Chlorocebus sabaeus LRRcap domain-containing protein (A0A0D9R0K9)

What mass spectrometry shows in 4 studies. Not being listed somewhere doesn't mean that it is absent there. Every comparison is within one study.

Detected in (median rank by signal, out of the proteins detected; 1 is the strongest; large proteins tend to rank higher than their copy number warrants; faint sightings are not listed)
  Vero E6 cells	rank 1300 of 5100 (2 studies, 470 to 2200)
  Vero E6 cells (Chlorocebus sabaeus with Severe acute respiratory syndrome coronavirus 2)	rank 1700 of 4400 (3 studies, 860 to 2100)
  COS-7 cells	rank 2800 of 7900 (1 study)